== mex-1, C3H1-type domain-containing protein, Caenorhabditis elegans ==

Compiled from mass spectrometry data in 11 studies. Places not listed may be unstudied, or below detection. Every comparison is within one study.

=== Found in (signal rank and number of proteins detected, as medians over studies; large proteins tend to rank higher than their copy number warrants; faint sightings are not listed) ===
• whole organism; no. 1900 of 4800 (2 studies, 1300 to 2500)
• young adult; no. 2100 of 5400 (1 study)
• whole body; no. 2200 of 5100 (2 studies, 1600 to 2900)
• whole animal; no. 2400 of 5500 (2 studies, 1700 to 3000)
• gonad; no. 1700 of 2500 (1 study)

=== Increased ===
• young adult Caenorhabditis elegans worms | vhl-1(ok161) mutant vs wild type | 4.8× (n=3)
• 1-day-old adult Caenorhabditis elegans wild-type worms | cisplatin (300 ug/ml, 6 h) vs untreated | 1.9× (n=4)
• 1-day-old adult Caenorhabditis elegans sek-1 mutant worms | cisplatin (300 ug/ml, 6 h) vs untreated, in sek-1 mutants | 1.3× (n=4)

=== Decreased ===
• insoluble protein aggregates from Caenorhabditis elegans | day 6 vs day 0, wild type | 1.5× (n=3)
• whole wild-type Caenorhabditis elegans worms grown on E. coli | metformin (100 mM) vs untreated, in wild-type worms | 2× (n=3)

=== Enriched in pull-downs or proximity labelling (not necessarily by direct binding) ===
• anti-GFP pull-downs from embryos of Caenorhabditis elegans | MEG-1::GFP pull-down vs untagged N2 control | 4.3× (n=2)
• oligo(dT) pull-downs from young adult wild-type Caenorhabditis elegans worms | UV-crosslinked vs non-crosslinked oligo(dT) capture, wild type | 320× (n=2)
• oligo(dT) pull-downs from young adult vhl-1(ok161) mutant Caenorhabditis elegans worms | UV-crosslinked vs non-crosslinked oligo(dT) capture, vhl-1(ok161) mutant | 57× (n=2)

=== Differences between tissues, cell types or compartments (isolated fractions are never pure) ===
• Caenorhabditis elegans | gonad vs intestine, tissue pooled from five worms | 17× higher (n=4)